== B4DJ30 (cDNA FLJ61290, highly similar to Neutral alpha-glucosidase AB) in Homo sapiens ==

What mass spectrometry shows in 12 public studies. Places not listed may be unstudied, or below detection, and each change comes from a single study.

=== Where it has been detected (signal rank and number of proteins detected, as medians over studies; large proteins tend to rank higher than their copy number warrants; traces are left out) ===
hTERT-BJ-5ta fibroblasts | #72 of 2300 (1 study)
craniopharyngioma | #140 of 5300 (1 study)
coronary artery smooth muscle cells | #130 of 3600 (2 studies, 110 to 140)
liver microtissues | #130 of 1300 (1 study)
T2 cells | #300 of 4700 (1 study)
gingival fibroblasts (Homo sapiens with Human alphaherpesvirus 1) | #320 of 5200 (1 study)
LM2 cells | #400 of 7400 (1 study)
mitral valve | #500 of 780 (1 study)
neutrophils | #1500 of 2500 (1 study)

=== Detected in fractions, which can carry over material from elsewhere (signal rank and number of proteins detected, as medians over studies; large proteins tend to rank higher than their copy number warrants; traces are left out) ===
kidney organoids, cellular fraction | #48 of 4100 (1 study)
kidney organoids, extracellular matrix | #100 of 3500 (1 study)
glomerulus, cellular fraction | #88 of 2300 (1 study)

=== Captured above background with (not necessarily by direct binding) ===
streptavidin pull-downs of cell-surface proximity-labelled human MEL562 melanoma cells; TLR7 probe vs IgG control: 9x (n=3)